At3g23310 (AGC (cAMP-dependent, cGMP-dependent and protein kinase C) kinase family protein), Arabidopsis thaliana

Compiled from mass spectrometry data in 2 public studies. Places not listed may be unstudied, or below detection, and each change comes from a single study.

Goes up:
- nitrogen starvation vs control with nitrogen, in atg5 knockout — Arabidopsis thaliana plants — 9.6x (n=4)

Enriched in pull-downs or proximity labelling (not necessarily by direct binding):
- TurboID-YFP-LTI6b pull-down vs no-bait background control, in Col-0 — streptavidin pull-downs from 5-day-old Arabidopsis thaliana whole seedlings — quantified only in Col-0 LTI6b bait (n=3)
- TurboID-YFP-LTI6b pull-down vs untagged Col-0 background — streptavidin pull-downs from biotin-treated Col-0 seedlings expressing TurboID-YFP-LTI6b vs streptavidin pull-downs from biotin-treated Col-0 seedlings without TurboID construct — quantified only in LTI6b in Col-0 (n=3)